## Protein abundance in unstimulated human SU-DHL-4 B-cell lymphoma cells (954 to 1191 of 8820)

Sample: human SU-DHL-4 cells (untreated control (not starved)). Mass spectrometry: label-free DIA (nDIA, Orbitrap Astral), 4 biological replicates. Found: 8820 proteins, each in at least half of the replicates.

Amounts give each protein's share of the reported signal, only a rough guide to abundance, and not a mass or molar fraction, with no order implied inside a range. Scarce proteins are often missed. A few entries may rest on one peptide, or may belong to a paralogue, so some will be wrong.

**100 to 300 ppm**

| gene name | name |
| --- | --- |
| ABHD14B | Putative protein-lysine deacylase ABHD14B |
| ACIN1 | Apoptotic chromatin condensation inducer in the nucleus |
| ACOT13 | Acyl-coenzyme A thioesterase 13 |
| ACSL3 | Fatty acid CoA ligase Acsl3 |
| ACTL6A | Actin-like protein 6A |
| ACTR1A | Alpha-centractin |
| ADK | Adenosine kinase |
| ADRM1 | Proteasomal ubiquitin receptor ADRM1 |
| ADSS2 | Adenylosuccinate synthetase isozyme 2 |
| AIP | AH receptor-interacting protein |
| AKR7A2 | Aflatoxin B1 aldehyde reductase member 2 |
| ALDH18A1 | Delta-1-pyrroline-5-carboxylate synthase |
| ALDH9A1 | 4-trimethylaminobutyraldehyde dehydrogenase |
| AP1G1 | AP-1 complex subunit gamma-1 |
| AP1M1 | AP-1 complex subunit mu-1 |
| APMAP | Adipocyte plasma membrane-associated protein |
| ARHGAP1 | Rho GTPase-activating protein 1 |
| ARHGAP15 | Rho GTPase-activating protein 15 |
| ARL6IP5 | PRA1 family protein 3 |
| ATP1A2 | Sodium/potassium-transporting ATPase subunit alpha-2 |
| ATP5MJ | ATP synthase F(0) complex subunit j, mitochondrial |
| ATP6V1A | V-type proton ATPase catalytic subunit A |
| ATP6V1B2 | V-type proton ATPase subunit B, brain isoform |
| ATXN10 | Ataxin-10 |
| BAG6 | Large proline-rich protein BAG6 |
| BAX | Apoptosis regulator BAX |
| BAZ1B | Tyrosine-protein kinase BAZ1B |
| BRIX1 | Ribosome biogenesis protein BRX1 homolog |
| CAB39 | Calcium-binding protein 39 |
| CAMK2D | Calcium/calmodulin-dependent protein kinase type II subunit delta |
| CAPNS1 | Calpain small subunit 1 |
| CAPNS2 | Calpain small subunit 2 |
| CAT | Catalase |
| CDK1 | Cyclin-dependent kinase 1 |
| CHAMP1 | Chromosome alignment-maintaining phosphoprotein 1 |
| CHORDC1 | Cysteine and histidine-rich domain-containing protein 1 |
| CKAP5 | Cytoskeleton-associated protein 5 |
| CLINT1 | Clathrin interactor 1 |
| CLNS1A | Methylosome subunit pICln |
| COPG1 | Coatomer subunit gamma-1 |
| COPG2 | Coatomer subunit gamma-2 |
| CORO1B | Coronin-1B |
| CORO1C | Coronin-1C |
| CPNE1 | Copine-1 |
| CPSF7 | Cleavage and polyadenylation specificity factor subunit 7 |
| CRKL | Crk-like protein |
| CSNK2A1 | Casein kinase II subunit alpha |
| CTPS1 | CTP synthase 1 |
| CTSD | Cathepsin D |
| CTSZ | Cathepsin Z |
| CUL4A | Cullin-4A |
| CUTA | Protein CutA |
| CYB5A | Cytochrome b5 |
| DAZAP1 | DAZ-associated protein 1 |
| DCPS | m7GpppX diphosphatase |
| DDX23 | Probable ATP-dependent RNA helicase DDX23 |
| DDX42 | ATP-dependent RNA helicase DDX42 |
| DHCR24 | Delta(24)-sterol reductase |
| DIAPH1 | Protein diaphanous homolog 1 |
| DIS3 | Exosome complex exonuclease RRP44 |
| DNAJA2 | DnaJ homolog subfamily A member 2 |
| DPM1 | Dolichol-phosphate mannosyltransferase subunit 1 |
| DPP3 | Dipeptidyl peptidase 3 |
| EBNA1BP2 | Probable rRNA-processing protein EBP2 |
| ECHDC1 | Ethylmalonyl-CoA decarboxylase |
| EIF2A | Eukaryotic translation initiation factor 2A |
| EIF2S2 | Eukaryotic translation initiation factor 2 subunit 2 |
| EMD | Emerin |
| EPB41L2 | Band 4.1-like protein 2 |
| ERO1A | ERO1-like protein alpha |
| ERP44 | Endoplasmic reticulum resident protein 44 |
| FAM98B | Protein FAM98B |
| FAU | Ubiquitin-like FUBI-ribosomal protein eS30 fusion protein |
| FCRLA | Fc receptor-like A |
| FKBP2 | Peptidyl-prolyl cis-trans isomerase FKBP2 |
| FXR2 | RNA-binding protein FXR2 |
| GCN1 | Stalled ribosome sensor GCN1 |
| GDI1 | Rab GDP dissociation inhibitor alpha |
| GFPT2 | Glutamine--fructose-6-phosphate aminotransferase [isomerizing] 2 |
| GGA2 | ADP-ribosylation factor-binding protein GGA2 |
| GGH | Gamma-glutamyl hydrolase |
| GLRX | Glutaredoxin-1 |
| GLS | Glutaminase kidney isoform, mitochondrial |
| GLYR1 | Cytokine-like nuclear factor N-PAC |
| GM2A | Ganglioside GM2 activator |
| GNAI3 | Guanine nucleotide-binding protein G(i) subunit alpha-3 |
| GNAS | Guanine nucleotide-binding protein G(s) subunit alpha isoforms XLas |
| GRB2 | Growth factor receptor-bound protein 2 |
| GRPEL1 | GrpE protein homolog 1, mitochondrial |
| GSPT1 | Eukaryotic peptide chain release factor GTP-binding subunit ERF3A |
| GSTK1 | Glutathione S-transferase kappa 1 |
| HAT1 | Histone acetyltransferase type B catalytic subunit |
| HDGFL2 | Hepatoma-derived growth factor-related protein 2 |
| HK1 | Hexokinase-1 |
| HNRNPUL1 | Heterogeneous nuclear ribonucleoprotein U-like protein 1 |
| HYOU1 | Hypoxia up-regulated protein 1 |
| IARS2 | Isoleucine--tRNA ligase, mitochondrial |
| IDH3A | Isocitrate dehydrogenase [NAD] subunit alpha, mitochondrial |
| IFI16 | Gamma-interferon-inducible protein 16 |
| IPO9 | Importin-9 |
| ISG15 | Ubiquitin-like protein ISG15 |
| ITGAL | Integrin alpha-L |
| ITPA | Inosine triphosphate pyrophosphatase |
| KIF5B | Kinesin-1 heavy chain |
| KPNA2 | Importin subunit alpha-1 |
| KRR1 | KRR1 small subunit processome component homolog |
| LAMTOR1 | Ragulator complex protein LAMTOR1 |
| LAMTOR5 | Ragulator complex protein LAMTOR5 |
| LIMA1 | LIM domain and actin-binding protein 1 |
| LNPEP | Leucyl-cystinyl aminopeptidase |
| LONP1 | Lon protease homolog, mitochondrial |
| LRRC40 | Leucine-rich repeat-containing protein 40 |
| LSM2 | U6 snRNA-associated Sm-like protein LSm2 |
| LSM5 | U6 snRNA-associated Sm-like protein LSm5 |
| LSM8 | U6 snRNA-associated Sm-like protein LSm8 |
| LSP1 | Lymphocyte-specific protein 1 |
| LSS | Lanosterol synthase |
| MAD2L1 | Mitotic spindle assembly checkpoint protein MAD2A |
| MAGOH | Protein mago nashi homolog |
| MANF | Mesencephalic astrocyte-derived neurotrophic factor |
| METAP2 | Methionine aminopeptidase 2 |
| MRPS23 | Small ribosomal subunit protein mS23 |
| MRTO4 | mRNA turnover protein 4 homolog |
| MSH2 | DNA mismatch repair protein Msh2 |
| MSH6 | DNA mismatch repair protein Msh6 |
| MTA2 | Metastasis-associated protein MTA2 |
| MTHFD1L | Monofunctional C1-tetrahydrofolate synthase, mitochondrial |
| MYG1 | MYG1 exonuclease |
| NAPA | Alpha-soluble NSF attachment protein |
| NAXE | NAD(P)H-hydrate epimerase |
| NCBP1 | Nuclear cap-binding protein subunit 1 |
| NCK1 | SH2/SH3 adapter protein NCK1 |
| NDUFA13 | NADH dehydrogenase [ubiquinone] 1 alpha subcomplex subunit 13 |
| NDUFS1 | NADH-ubiquinone oxidoreductase 75 kDa subunit, mitochondrial |
| NDUFS3 | NADH dehydrogenase [ubiquinone] iron-sulfur protein 3, mitochondrial |
| NDUFS8 | NADH dehydrogenase [ubiquinone] iron-sulfur protein 8, mitochondrial |
| NDUFV2 | NADH dehydrogenase [ubiquinone] flavoprotein 2, mitochondrial |
| NEK9 | Serine/threonine-protein kinase Nek9 |
| NNT | NAD(P) transhydrogenase, mitochondrial |
| NSF | Vesicle-fusing ATPase |
| NSFL1C | NSFL1 cofactor p47 |
| NSUN2 | RNA cytosine C(5)-methyltransferase NSUN2 |
| NUP107 | Nuclear pore complex protein Nup107 |
| NUP210 | Nuclear pore membrane glycoprotein 210 |
| NUP62 | Nuclear pore glycoprotein p62 |
| OAT | Ornithine aminotransferase, mitochondrial |
| PAFAH1B3 | Platelet-activating factor acetylhydrolase IB subunit alpha1 |
| PBK | Lymphokine-activated killer T-cell-originated protein kinase |
| PDE12 | 2',5'-phosphodiesterase 12 |
| PFAS | Phosphoribosylformylglycinamidine synthase |
| PFDN5 | Prefoldin subunit 5 |
| PFN3 | Profilin-3 |
| PGRMC2 | Membrane-associated progesterone receptor component 2 |
| PHYHIP | Phytanoyl-CoA hydroxylase-interacting protein |
| PIN1 | Peptidyl-prolyl cis-trans isomerase NIMA-interacting 1 |
| PITPNB | Phosphatidylinositol transfer protein beta isoform |
| PLEC | Plectin |
| PMPCB | Mitochondrial-processing peptidase subunit beta |
| PMVK | Phosphomevalonate kinase |
| PPA2 | Inorganic pyrophosphatase 2, mitochondrial |
| PPP1R7 | Protein phosphatase 1 regulatory subunit 7 |
| PPP2R5C | Serine/threonine-protein phosphatase 2A 56 kDa regulatory subunit gamma isoform |
| PQBP1 | Polyglutamine-binding protein 1 |
| PRPF6 | Pre-mRNA-processing factor 6 |
| PRPSAP2 | Phosphoribosyl pyrophosphate synthase-associated protein 2 |
| PSMB4 | Proteasome subunit beta type-4 |
| PSMD12 | 26S proteasome non-ATPase regulatory subunit 12 |
| PSMD13 | 26S proteasome non-ATPase regulatory subunit 13 |
| PSMF1 | Proteasome inhibitor PI31 subunit |
| PSPH | Phosphoserine phosphatase |
| PTBP2 | Polypyrimidine tract-binding protein 2 |
| PTPN6 | Tyrosine-protein phosphatase non-receptor type 6 |
| RAB4B | Ras-related protein Rab-4B |
| RANGAP1 | Ran GTPase-activating protein 1 |
| RAP1GDS1 | Rap1 GTPase-GDP dissociation stimulator 1 |
| RBM3 | RNA-binding protein 3 |
| RBM4 | RNA-binding protein 4 |
| RFC5 | Replication factor C subunit 5 |
| RHOG | Rho-related GTP-binding protein RhoG |
| RNPEP | Aminopeptidase B |
| SART3 | Spliceosome associated factor 3, U4/U6 recycling protein |
| SBDS | Ribosome maturation protein SBDS |
| SCRN1 | Secernin-1 |
| SDHA | Succinate dehydrogenase [ubiquinone] flavoprotein subunit, mitochondrial |
| SEC13 | Protein SEC13 homolog |
| SEC31A | Protein transport protein Sec31A |
| SF3B6 | Splicing factor 3B subunit 6 |
| SGTA | Small glutamine-rich tetratricopeptide repeat-containing protein alpha |
| SKP1 | S-phase kinase-associated protein 1 |
| SLC25A1 | Tricarboxylate transport protein, mitochondrial |
| SLC25A13 | Electrogenic aspartate/glutamate antiporter SLC25A13, mitochondrial |
| SLC4A7 | Sodium bicarbonate cotransporter 3 |
| SMARCA5 | SWI/SNF-related matrix-associated actin-dependent regulator of chromatin subfamily A member 5 |
| SMARCB1 | SWI/SNF-related matrix-associated actin-dependent regulator of chromatin subfamily B member 1 |
| SMNDC1 | Survival of motor neuron-related-splicing factor 30 |
| SMU1 | WD40 repeat-containing protein SMU1 |
| SNAP91 | Clathrin coat assembly protein AP180 |
| SNRNP40 | U5 small nuclear ribonucleoprotein 40 kDa protein |
| SNRPB2 | U2 small nuclear ribonucleoprotein B'' |
| SNRPGP15 | Putative small nuclear ribonucleoprotein G-like protein 15 |
| SNX2 | Sorting nexin-2 |
| SPCS2 | Signal peptidase complex subunit 2 |
| SPTAN1 | Spectrin alpha chain, non-erythrocytic 1 |
| SRP54 | Signal recognition particle subunit SRP54 |
| SSR4 | Translocon-associated protein subunit delta |
| STK39 | STE20/SPS1-related proline-alanine-rich protein kinase |
| STX7 | Syntaxin-7 |
| SUCLG1 | Succinate--CoA ligase [ADP/GDP-forming] subunit alpha, mitochondrial |
| SYNGR2 | Synaptogyrin-2 |
| SYPL1 | Synaptophysin-like protein 1 |
| TARS1 | Threonine--tRNA ligase 1, cytoplasmic |
| TBCB | Tubulin-folding cofactor B |
| TCEA1 | Transcription elongation factor A protein 1 |
| THRAP3 | Thyroid hormone receptor-associated protein 3 |
| TIMM50 | Mitochondrial import inner membrane translocase subunit TIM50 |
| TMCO1 | Calcium load-activated calcium channel |
| TMED10 | Transmembrane emp24 domain-containing protein 10 |
| TMX3 | Protein disulfide-isomerase TMX3 |
| TOMM34 | Mitochondrial import receptor subunit TOM34 |
| TPR | Nucleoprotein TPR |
| TRAPPC3 | Trafficking protein particle complex subunit 3 |
| TTLL12 | Tubulin--tyrosine ligase-like protein 12 |
| TUBA3C/TUBA3D | Tubulin alpha-3C chain |
| UBE2D2 | Ubiquitin-conjugating enzyme E2 D2 |
| UBE2V2 | Ubiquitin-conjugating enzyme E2 variant 2 |
| UBQLN4 | Ubiquilin-4 |
| UCHL3 | Ubiquitin carboxyl-terminal hydrolase isozyme L3 |
| UMPS | Uridine 5'-monophosphate synthase |
| UQCRFS1P1 | Putative cytochrome b-c1 complex subunit Rieske-like protein 1 |
| USP39 | Ubiquitin carboxyl-terminal hydrolase 39 |
| VASP | Vasodilator-stimulated phosphoprotein |
| VAT1 | Synaptic vesicle membrane protein VAT-1 homolog |
| VTA1 | Vacuolar protein sorting-associated protein VTA1 homolog |
| WARS1 | Tryptophan--tRNA ligase, cytoplasmic |
| WAS | Actin nucleation-promoting factor WAS |
| WASF2 | Actin-binding protein WASF2 |
| XPNPEP1 | Xaa-Pro aminopeptidase 1 |
| XRN2 | 5'-3' exoribonuclease 2 |